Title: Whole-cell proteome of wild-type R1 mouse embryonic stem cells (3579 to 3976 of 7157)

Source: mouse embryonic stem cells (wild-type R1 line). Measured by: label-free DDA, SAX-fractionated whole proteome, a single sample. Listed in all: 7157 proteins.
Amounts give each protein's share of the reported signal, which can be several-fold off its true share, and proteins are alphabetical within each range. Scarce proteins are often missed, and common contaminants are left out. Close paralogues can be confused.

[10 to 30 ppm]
  ATP-binding cassette sub-family B member 10, mitochondrial (Abcb10)
  Multidrug resistance-associated protein 1 (Abcc1)
  sn-1-specific diacylglycerol lipase ABHD11 (Abhd11)
  Isobutyryl-CoA dehydrogenase, mitochondrial (Acad8)
  Arf-GAP with coiled-coil, ANK repeat and PH domain-containing protein 2 (Acap2)
  Alpha-actinin-3 (Actn3)
  tRNA-specific adenosine deaminase 1 (Adat1)
  1-acyl-sn-glycerol-3-phosphate acyltransferase delta (Agpat4)
  Putative adenosylhomocysteinase 3 (Ahcyl2)
  Adenylate kinase isoenzyme 6 (Ak6)
  Methylmalonate-semialdehyde/malonate-semialdehyde dehydrogenase [acylating], mitochondrial (Aldh6a1)
  tRNA (carboxymethyluridine(34)-5-O)-methyltransferase ALKBH8 (Alkbh8)
  Centrosome-associated protein ALMS1 (Alms1)
  Alpha-methylacyl-CoA racemase (Amacr)
  Ankyrin repeat domain-containing protein 11 (Ankrd11)
  Ankyrin repeat domain-containing protein 13A (Ankrd13a)
  Rho GTPase-activating protein 32 (Arhgap32)
  AT-rich interactive domain-containing protein 2 (Arid2)
  AT-rich interactive domain-containing protein 3B (Arid3b)
  ARL14 effector protein (Arl14ep)
  ADP-ribosylation factor-like protein 2-binding protein (Arl2bp)
  ADP-ribosylation factor-like protein 8B (Arl8b)
  Actin-related protein 2/3 complex subunit 5 (Arpc5)
  Arsenite methyltransferase (As3mt)
  Activating signal cointegrator 1 complex subunit 1 (Ascc1)
  Ubiquitin-like-conjugating enzyme ATG3 (Atg3)
  Phospholipid-transporting ATPase IF (Atp11b)
  Sodium/potassium-transporting ATPase subunit alpha-3 (Atp1a3)
  Renin receptor (Atp6ap2)
  ATP synthase mitochondrial F1 complex assembly factor 2 (Atpaf2)
  BAG family molecular chaperone regulator 1 (Bag1)
  BAG family molecular chaperone regulator 3 (Bag3)
  BAG family molecular chaperone regulator 5 (Bag5)
  BAR/IMD domain-containing adapter protein 2 (Baiap2)
  Brain acid soluble protein 1 (Basp1)
  BCLAF1 and THRAP3 family member 3 (Bclaf3)
  BRD4-interacting chromatin-remodeling complex-associated protein-like (Bicral)
  Bridging integrator 2 (Bin2)
  Biogenesis of lysosome-related organelles complex 1 subunit 1 (Bloc1s1)
  Serine/threonine-protein kinase B-raf (Braf)
  Lys-63-specific deubiquitinase BRCC36 (Brcc3)
  Bromodomain-containing protein 9 (Brd9)
  BRO1 domain-containing protein BROX (Brox)
  BSD domain-containing protein 1 (Bsdc1)
  18S rRNA (guanine-N(7))-methyltransferase (Bud23)
  Complement C1q subcomponent subunit A (C1qa)
  Calpain-2 catalytic subunit (Capn2)
  Caprin-2 (Caprin2)
  Probable cysteine--tRNA ligase, mitochondrial (Cars2)
  Coiled-coil and C2 domain-containing protein 1A (Cc2d1a)
  Coiled-coil domain-containing protein 12 (Ccdc12)
  Protein Daple (Ccdc88c)
  G2/mitotic-specific cyclin-B2 (Ccnb2)
  CD151 antigen (Cd151)
  CD2 antigen cytoplasmic tail-binding protein 2 (Cd2bp2)
  Cyclin-dependent kinase 5 (Cdk5)
  Threonylcarbamoyladenosine tRNA methylthiotransferase (Cdkal1)
  Centromere protein C (Cenpc)
  Centromere protein Q (Cenpq)
  Calcineurin B homologous protein 1 (Chp1)
  Creatine kinase U-type, mitochondrial (Ckmt1)
  Dual specificity protein kinase CLK1 (Clk1)
  CCR4-NOT transcription complex subunit 4 (Cnot4)
  Cytochrome c oxidase assembly factor 3 homolog, mitochondrial (Coa3)
  COMM domain-containing protein 3 (Commd3)
  Catechol O-methyltransferase (Comt)
  Catechol O-methyltransferase domain-containing protein 1 (Comtd1)
  DNA-directed RNA polymerase III subunit RPC9 (Crcp)
  Histone lysine acetyltransferase CREBBP (Crebbp)
  Tyrosine-protein kinase CSK (Csk)
  CXXC-type zinc finger protein 1 (Cxxc1)
  Cytochrome b5 reductase 4 (Cyb5r4)
  Drebrin (Dbn1)
  DDB1- and CUL4-associated factor 7 (Dcaf7)
  DDRGK domain-containing protein 1 (Ddrgk1)
  Differentially expressed in FDCP 6 (Def6)
  DENN domain-containing protein 4C (Dennd4c)
  Deoxyguanosine kinase, mitochondrial (Dguok)
  Dehydrogenase/reductase SDR family member 4 (Dhrs4)
  Probable ATP-dependent RNA helicase DHX40 (Dhx40)
  Protein diaphanous homolog 3 (Diaph3)
  Disco-interacting protein 2 homolog B (Dip2b)
  DIS3-like exonuclease 1 (Dis3l)
  DnaJ homolog subfamily B member 12 (Dnajb12)
  DnaJ homolog subfamily C member 24 (Dnajc24)
  DnaJ homolog subfamily C member 5 (Dnajc5)
  Dolichol-phosphate mannosyltransferase subunit 1 (Dpm1)
  Dipeptidyl peptidase 9 (Dpp9)
  Dihydropyrimidinase-related protein 5 (Dpysl5)
  Dual specificity protein phosphatase 12 (Dusp12)
  Dual specificity tyrosine-phosphorylation-regulated kinase 1A (Dyrk1a)
  ER degradation-enhancing alpha-mannosidase-like protein 3 (Edem3)
  Endoplasmic reticulum membrane protein complex subunit 7 (Emc7)
  Protein 4.1 (Epb41)
  Band 4.1-like protein 1 (Epb41l1)
  Ephrin type-B receptor 4 (Ephb4)
  General transcription and DNA repair factor IIH helicase subunit XPD (Ercc2)
  Endoplasmic reticulum-Golgi intermediate compartment protein 2 (Ergic2)
  ERI1 exoribonuclease 3 (Eri3)
  Extended synaptotagmin-2 (Esyt2)
  Electron transfer flavoprotein-ubiquinone oxidoreductase, mitochondrial (Etfdh)
  Exosome complex component CSL4 (Exosc1)
  Junctional adhesion molecule A (F11r)
  Protein FAM118A (Fam118a)
  Protein FAM193A (Fam193a)
  F-box/WD repeat-containing protein 11 (Fbxw11)
  F-BAR domain only protein 2 (Fcho2)
  Ferrochelatase, mitochondrial (Fech)
  Acidic fibroblast growth factor intracellular-binding protein (Fibp)
  FIGNL1-interacting regulator of recombination and mitosis (Firrm)
  Peptidyl-prolyl cis-trans isomerase FKBP10 (Fkbp10)
  FK506-binding protein 15 (Fkbp15)
  Formin-binding protein 1 (Fnbp1)
  Formin-binding protein 4 (Fnbp4)
  FAD-dependent oxidoreductase domain-containing protein 1 (Foxred1)
  FERM domain-containing protein 8 (Frmd8)
  UAP56-interacting factor (Fyttd1)
  N-acetylgalactosamine kinase (Galk2)
  Glutamine amidotransferase-like class 1 domain-containing protein 1 (Gatd1)
  Lysosomal acid glucosylceramidase (Gba1)
  GDP-D-glucose phosphorylase 1 (Gdpgp1)
  FAD-linked sulfhydryl oxidase ALR (Gfer)
  DNA replication complex GINS protein PSF1 (Gins1)
  Golgi-associated plant pathogenesis-related protein 1 (Glipr2)
  Predicted gene 20509 (Gm20509)
  Glucocorticoid modulatory element-binding protein 2 (Gmeb2)
  Guanine nucleotide-binding protein G(q) subunit alpha (Gnaq)
  Golgi membrane protein 1 (Golm1)
  GON-4-like protein (Gon4l)
  Golgi SNAP receptor complex member 2 (Gosr2)
  Glypican-4 (Gpc4)
  HAUS augmin-like complex subunit 2 (Haus2)
  HAUS augmin-like complex subunit 8 (Haus8)
  HEAT repeat-containing protein 5A (Heatr5a)
  HEAT repeat-containing protein 6 (Heatr6)
  Beta-hexosaminidase subunit alpha (Hexa)
  Protein Hook homolog 3 (Hook3)
  Heterochromatin protein 1-binding protein 3 (Hp1bp3)
  4-hydroxyphenylpyruvate dioxygenase-like protein (Hpdl)
  Heat shock 70 kDa protein 1B (Hspa1b/Hspa1a)
  Little elongation complex subunit 1 (Ice1)
  Intraflagellar transport protein 172 homolog (Ift172)
  Insulin-like growth factor-binding protein 2 (Igfbp2)
  Inhibitor of growth protein 5 (Ing5)
  Integrator complex subunit 12 (Ints12)
  Integrator complex subunit 15 (Ints15)
  IQ calmodulin-binding motif-containing protein 1 (Iqcb1)
  Interferon regulatory factor 2-binding protein 1 (Irf2bp1)
  Pre-mRNA-splicing factor ISY1 homolog (Isy1)
  Intersectin-1 (Itsn1)
  Intersectin-2 (Itsn2)
  Kalirin (Kalrn)
  Histone acetyltransferase KAT8 (Kat8)
  Lysine-specific demethylase 2A (Kdm2a)
  Lysine-specific demethylase 2B (Kdm2b)
  3-ketodihydrosphingosine reductase (Kdsr)
  KH domain-containing, RNA-binding, signal transduction-associated protein 3 (Khdrbs3)
  Kinesin-like protein KIF1B (Kif1b)
  Kinesin light chain 2 (Klc2)
  Kinesin light chain 4 (Klc4)
  Krueppel-like factor 4 (Klf4)
  Kelch-like protein 11 (Klhl11)
  Laminin subunit alpha-1 (Lama1)
  Ragulator complex protein LAMTOR2 (Lamtor2)
  Ragulator complex protein LAMTOR5 (Lamtor5)
  La-related protein 4B (Larp4b)
  Probable leucine--tRNA ligase, mitochondrial (Lars2)
  Left-right determination factor 2 (Lefty2)
  Galectin-3 (Lgals3)
  LIM domain kinase 2 (Limk2)
  Hormone-sensitive lipase (Lipe)
  Lipase maturation factor 2 (Lmf2)
  Leucyl-cystinyl aminopeptidase (Lnpep)
  Lon protease homolog 2, peroxisomal (Lonp2)
  Lipopolysaccharide-responsive and beige-like anchor protein (Lrba)
  Leucine-rich repeat and calponin homology domain-containing protein 4 (Lrch4)
  Leucine-rich repeat protein 1 (Lrr1)
  U6 snRNA-associated Sm-like protein LSm6 (Lsm6)
  Melanoma-associated antigen D1 (Maged1)
  Alpha-mannosidase 2 (Man2a1)
  Dual specificity mitogen-activated protein kinase kinase 7 (Map2k7)
  Mitogen-activated protein kinase 7 (Mapk7)
  Methionine--tRNA ligase, mitochondrial (Mars2)
  MAU2 chromatid cohesion factor homolog (Mau2)
  Mapk-regulated corepressor-interacting protein 1 (Mcrip1)
  Microspherule protein 1 (Mcrs1)
  Mediator of RNA polymerase II transcription subunit 15 (Med15)
  Mediator of RNA polymerase II transcription subunit 18 (Med18)
  Mediator of RNA polymerase II transcription subunit 19 (Med19)
  Mediator of RNA polymerase II transcription subunit 20 (Med20)
  Menin (Men1)
  Mitofusin-1 (Mfn1)
  Mitochondrial genome maintenance exonuclease 1 (Mgme1)
  Methylated-DNA--protein-cysteine methyltransferase (Mgmt)
  Ubiquitin carboxyl-terminal hydrolase MINDY-3 (Mindy3)
  Myeloid leukemia factor 2 (Mlf2)
  M-phase phosphoprotein 6 (Mphosph6)
  55 kDa erythrocyte membrane protein (Mpp1)
  Large ribosomal subunit protein uL11m (Mrpl11)
  Large ribosomal subunit protein uL16m (Mrpl16)
  Large ribosomal subunit protein uL29m (Mrpl47)
  Small ribosomal subunit protein uS10m (Mrps10)
  Small ribosomal subunit protein bS16m (Mrps16)
  Small ribosomal subunit protein mS26 (Mrps26)
  Ribosome-recycling factor, mitochondrial (Mrrf)
  ATP synthase F(0) complex subunit a (Mtatp6)
  Phosphatidylinositol-3,5-bisphosphate 3-phosphatase MTMR14 (Mtmr14)
  Phosphatidylinositol-3,5-bisphosphate 3-phosphatase MTMR3 (Mtmr3)
  Protein MTSS 1 (Mtss1)
  Myeloid-associated differentiation marker (Myadm)
  Myosin-7B (Myh7b)
  Unconventional myosin-X (Myo10)
  Asparaginyl-tRNA synthetase (Nars2)
  Nibrin (Nbn)
  Neural cell adhesion molecule 1 (Ncam1)
  Condensin-2 complex subunit H2 (Ncaph2)
  Nuclear cap-binding protein subunit 3 (Ncbp3)
  Neurochondrin (Ncdn)
  Protein NDRG3 (Ndrg3)
  NADH dehydrogenase [ubiquinone] 1 alpha subcomplex subunit 2 (Ndufa2)
  NADH dehydrogenase (ubiquinone) complex I, assembly factor 6 (Ndufaf6)
  Protein NEDD1 (Nedd1)
  Serine/threonine-protein kinase Nek9 (Nek9)
  Nuclear factor related to kappa-B-binding protein (Nfrkb)
  Transcriptional repressor NF-X1 (Nfx1)
  RNA-binding protein Nova-2 (Nova2)
  Neuroplastin (Nptn)
  Non-structural maintenance of chromosomes element 4 (Nsmce4a)
  5'(3')-deoxyribonucleotidase, cytosolic type (Nt5c)
  Cytosolic Fe-S cluster assembly factor NUBP1 (Nubp1)
  FMR1-interacting protein NUFIP1 (Nufip1)
  Nucleolar and spindle-associated protein 1 (Nusap1)
  Opioid growth factor receptor (Ogfr)
  Oxysterol-binding protein-related protein 2 (Osbpl2)
  Oxysterol-binding protein-related protein 8 (Osbpl8)
  Oxidoreductase NAD-binding domain-containing protein 1 (Oxnad1)
  Oxidation resistance protein 1 (Oxr1)
  Phosphofurin acidic cluster sorting protein 1 (Pacs1)
  Lymphokine-activated killer T-cell-originated protein kinase (Pbk)
  Polycomb group RING finger protein 6 (Pcgf6)
  PEST proteolytic signal-containing nuclear protein (Pcnp)
  Choline-phosphate cytidylyltransferase A (Pcyt1a)
  Pyruvate dehydrogenase protein X component, mitochondrial (Pdhx)
  Protein disulfide-isomerase A5 (Pdia5)
  Astrocytic phosphoprotein PEA-15 (Pea15)
  Peroxisomal membrane protein PEX14 (Pex14)
  Peroxisomal ATPase PEX6 (Pex6)
  Polyhomeotic-like protein 1 (Phc1)
  Histone lysine demethylase PHF8 (Phf8)
  Phosphatidylinositol 4-kinase type 2-alpha (Pi4k2a)
  GPI-anchor transamidase component PIGT (Pigt)
  GPI-anchor transamidase component PIGU (Pigu)
  Phosphatidylinositol 4-phosphate 3-kinase C2 domain-containing subunit alpha (Pik3c2a)
  1-phosphatidylinositol 3-phosphate 5-kinase (Pikfyve)
  Phosphatidylinositol 5-phosphate 4-kinase type-2 gamma (Pip4k2c)
  Serine/threonine-protein kinase N1 (Pkn1)
  Lysosomal phospholipase A and acyltransferase (Pla2g15)
  85/88 kDa calcium-independent phospholipase A2 (Pla2g6)
  GDP-fucose protein O-fucosyltransferase 1 (Pofut1)
  GDP-fucose protein O-fucosyltransferase 2 (Pofut2)
  Protein phosphatase 1 regulatory subunit 14A (Ppp1r14a)
  Protein phosphatase 1 regulatory subunit 21 (Ppp1r21)
  Serine/threonine-protein phosphatase 2A 56 kDa regulatory subunit epsilon isoform (Ppp2r5e)
  Protein kinase C delta type (Prkcd)
  Pre-mRNA-splicing factor 18 (Prpf18)
  Proline rich 14-like (Prr14l)
  Proteasome assembly chaperone 4 (Psmg4)
  Pentatricopeptide repeat-containing protein 2, mitochondrial (Ptcd2)
  Phosphatidylserine synthase 2 (Ptdss2)
  Protein tyrosine phosphatase type IVA 2 (Ptp4a2)
  Putative peptidyl-tRNA hydrolase PTRHD1 (Ptrhd1)
  PWWP domain-containing DNA repair factor 3A (Pwwp3a)
  UPF0489 protein C5orf22 homolog (Q8BGC1)
  Ashwin (Q922M7)
  Nicotinate-nucleotide pyrophosphorylase [carboxylating] (Qprt)
  Ras-related protein Rab-5B (Rab5b)
  Geranylgeranyl transferase type-2 subunit beta (Rabggtb)
  Rab-like protein 6 (Rabl6)
  DNA repair protein RAD51 homolog 3 (Rad51c)
  Helicase ARIP4 (Rad54l2)
  Ras-related protein Rap-2b (Rap2b)
  CRK SH3-binding GNRP (Rapgef1)
  RNA binding protein fox-1 homolog 2 (Rbfox2)
  RNA-binding protein 38 (Rbm38/Rbm24)
  RCC1-like G exchanging factor-like protein (Rcc1l)
  Reticulocalbin-2 (Rcn2)
  REST corepressor 1 (Rcor1)
  ATP-dependent DNA helicase Q1 (Recql)
  RE1-silencing transcription factor (Rest)
  Reduced expression 2 (Rex2)
  RNA exonuclease 4 (Rexo4)
  RILP-like protein 1 (Rilpl1)
  Ribosomal oxygenase 1 (Riox1)
  RNA ligase 1 (Rlig1)
  Ribonuclease H2 subunit C (Rnaseh2c)
  E3 ubiquitin-protein ligase RNF126 (Rnf126)
  Rho-associated protein kinase 1 (Rock1)
  Ribosomal protein S6 kinase alpha-6 (Rps6ka6)
  Ras-related GTP-binding protein C (Rragc)
  Ribosomal RNA processing protein 36 homolog (Rrp36)
  NAD(P)H oxidoreductase RTN4IP1, mitochondrial (Rtn4ip1)
  Rotatin (Rttn)
  RWD domain-containing protein 4 (Rwdd4)
  Retinoic acid receptor RXR-beta (Rxrb)
  Serine--tRNA ligase, mitochondrial (Sars2)
  SR-related CTD-associated factor 11 (Scaf11)
  Secernin-2 (Scrn2)
  Translocation protein SEC62 (Sec62)
  O-phosphoseryl-tRNA(Sec) selenium transferase (Sepsecs)
  Splicing factor, suppressor of white-apricot homolog (Sfswap)
  Shugoshin 2A (Sgo2a)
  Endophilin-B1 (Sh3glb1)
  Monocarboxylate transporter 4 (Slc16a3)
  Mitochondrial carnitine/acylcarnitine carrier protein (Slc25a20)
  Long-chain fatty acid transport protein 4 (Slc27a4)
  Choline transporter-like protein 1 (Slc44a1)
  Mothers against decapentaplegic homolog 2 (Smad2)
  SWI/SNF-related matrix-associated actin-dependent regulator of chromatin subfamily A member 1 (Smarca1)
  SWI/SNF-related matrix-associated actin-dependent regulator of chromatin subfamily A-like protein 1 (Smarcal1)
  Survival motor neuron protein (Smn1)
  Acid sphingomyelinase-like phosphodiesterase 3b (Smpdl3b)
  Synaptosomal-associated protein 29 (Snap29)
  Vacuolar-sorting protein SNF8 (Snf8)
  Snurportin-1 (Snupn)
  Son of sevenless homolog 1 (Sos1)
  Spectrin beta chain (Sptbn2)
  Serine palmitoyltransferase 1 (Sptlc1)
  Protein SSXT (Ss18)
  Cohesin subunit SA-3 (Stag3)
  Signal transducing adapter molecule 2 (Stam2)
  Serine/threonine-protein kinase 38-like (Stk38l)
  CST complex subunit STN1 (Stn1)
  Striatin (Strn)
  TATA-box binding protein associated factor 4 (Taf4)
  TAF6-like RNA polymerase II p300/CBP-associated factor-associated factor 65 kDa subunit 6L (Taf6l)
  Protein TALPID3 (Talpid3)
  Serine/threonine-protein kinase TAO1 (Taok1)
  TBC1 domain family member 17 (Tbc1d17)
  Tubulin-specific chaperone C (Tbcc)
  F-box-like/WD repeat-containing protein TBL1XR1 (Tbl1xr1)
  Transcriptional enhancer factor TEF-1 (Tead1)
  Transcription factor EB (Tfeb)
  Probable tRNA(His) guanylyltransferase (Thg1l)
  Mitochondrial import inner membrane translocase subunit Tim10 (Timm10)
  Mitochondrial import inner membrane translocase subunit Tim17-B (Timm17b)
  Mitochondrial import inner membrane translocase subunit Tim29 (Timm29)
  Serine/threonine-protein kinase tousled-like 2 (Tlk2)
  Putative divalent cation/proton antiporter TMEM165 (Tmem165)
  Sigma intracellular receptor 2 (Tmem97)
  TATA element modulatory factor (Tmf1)
  Protein O-mannosyl-transferase TMTC3 (Tmtc3)
  Thioredoxin-related transmembrane protein 2 (Tmx2)
  Protein disulfide-isomerase TMX3 (Tmx3)
  182 kDa tankyrase-1-binding protein (Tnks1bp1)
  Trinucleotide repeat-containing gene 6B protein (Tnrc6b)
  Toll-interacting protein (Tollip)
  Tumor protein D53 (Tpd52l1)
  Tripeptidyl-peptidase 1 (Tpp1)
  Tubulin polymerization-promoting protein family member 3 (Tppp3)
  EKC/KEOPS complex subunit Tprkb (Tprkb)
  Trafficking protein particle complex subunit 12 (Trappc12)
  tRNA dimethylallyltransferase (Trit1)
  non-specific serine/threonine protein kinase (Trp53rka)
  Tuberin (Tsc2)
  tRNA-splicing endonuclease subunit Sen15 (Tsen15)
  tRNA-splicing endonuclease subunit Sen2 (Tsen2)
  tRNA-splicing endonuclease subunit Sen34 (Tsen34)
  Tubulin alpha-3 chain (Tuba3a)
  UDP-N-acetylhexosamine pyrophosphorylase (Uap1)
  Ubiquitin conjugation factor E4 A (Ube4a)
  Cytochrome b-c1 complex subunit 8 (Uqcrq)
  Ubiquitin-related modifier 1 (Urm1)
  Ubiquitin carboxyl-terminal hydrolase 22 (Usp22/Usp27x)
  Ubiquitin carboxyl-terminal hydrolase 37 (Usp37)
  Protein UXT (Uxt)
  von Hippel-Lindau disease tumor suppressor (Vhl)
  Vitamin K epoxide reductase complex subunit 1-like protein 1 (Vkorc1l1)
  Vacuolar protein sorting-associated protein 11 homolog (Vps11)
  Vacuolar protein sorting-associated protein 4A (Vps4a)
  Vacuolar protein sorting-associated protein 52 homolog (Vps52)
  Vacuolar protein sorting-associated protein 53 homolog (Vps53)
  WASH complex subunit 1 (Washc1)
  WD repeat-containing protein 37 (Wdr37)
  WD repeat-containing protein 62 (Wdr62)
  Widely-interspaced zinc finger motifs (Wiz)
  Protein WWC2 (Wwc2)
  DNA repair protein complementing XP-C cells homolog (Xpc)
  Carbohydrate deacetylase (Ydjc)
  YEATS domain-containing protein 4 (Yeats4)
  Splicing factor YJU2 (Yju2)
  Zinc finger CCCH type containing 7B (Zc3h7b)
  Zinc finger CCCH domain-containing protein 8 (Zc3h8)
  Zinc finger CCCH-type antiviral protein 1 (Zc3hav1)
  Zinc finger CCHC domain-containing protein 3 (Zcchc3)
  Zinc finger protein 384 (Zfp384)
  Zinc finger matrin-type protein 2 (Zmat2)
  Zinc finger protein 318 (Znf318)
  DBIRD complex subunit ZNF326 (Znf326)